## IRF9 (Interferon regulatory factor 9) in Sus scrofa

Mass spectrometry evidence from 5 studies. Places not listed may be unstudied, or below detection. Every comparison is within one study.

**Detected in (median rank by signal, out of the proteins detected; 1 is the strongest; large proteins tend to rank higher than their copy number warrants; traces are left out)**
  endometrium [rank 2500 of 5100 (1 study)]
  liver [rank 3200 of 5600 (1 study)]
  pancreas [rank 3600 of 6900 (1 study)]
  lung [rank 3700 of 6100 (1 study)]
  pancreatic ductal organoids [rank 5400 of 8300 (1 study)]